**SKP1 (S-phase kinase-associated protein 1), Sus scrofa [A0A287ARU4]**

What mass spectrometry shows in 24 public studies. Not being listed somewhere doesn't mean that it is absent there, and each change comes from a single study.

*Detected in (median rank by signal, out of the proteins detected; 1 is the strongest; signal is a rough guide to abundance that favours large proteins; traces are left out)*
* endometrium: #380 of 5100 (1 study)
* cerebral cortex: #390 of 4600 (1 study)
* lung: #460 of 4600 (1 study)
* caudate nucleus: #520 of 5100 (1 study)
* liver: #620 of 5600 (1 study)
* fermented sausage (Sus scrofa with Lactococcus lactis): #380 of 1900 (1 study)
* pancreatic ductal organoids: #850 of 8300 (1 study)
* oocytes: #460 of 1700 (1 study)
* breast: #640 of 2200 (1 study)
* anterior pituitary cells: #1200 of 6400 (1 study)
* skeletal muscle: #440 of 780 (1 study)
* sperm: #650 of 1700 (1 study)
* lung: #1000 of 4200 (2 studies, 910 to 1200)
* heart: #790 of 2400 (1 study)
* lung lower lobe: #980 of 3200 (1 study)
* jejunum (Sus scrofa domesticus with Porcine epidemic diarrhea virus): #620 of 1300 (1 study)
* artery: #860 of 2100 (1 study)
* jejunum: #730 of 1300 (1 study)
* skeletal muscle: #1100 of 3000 (1 study)
* granulosa cells: #1200 of 3100 (1 study)
* glomerulus: #780 of 1400 (1 study)
* sperm: #900 of 1800 (1 study)
* lung upper lobe: #1200 of 2900 (1 study)
* pancreas: #1900 of 6900 (1 study)
* heart left ventricle: #830 of 1300 (1 study)
* airway leukocytes: #1300 of 2400 (1 study)
* stomach pylorus: #1500 of 3000 (1 study)
* ileum: #1600 of 3300 (1 study)
* jejunum: #1900 of 3500 (1 study)

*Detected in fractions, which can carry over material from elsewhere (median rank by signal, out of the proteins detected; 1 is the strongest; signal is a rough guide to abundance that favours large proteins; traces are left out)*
* kidney, cytosol: #270 of 1600 (1 study)
* liver, cytosol: #310 of 1300 (1 study)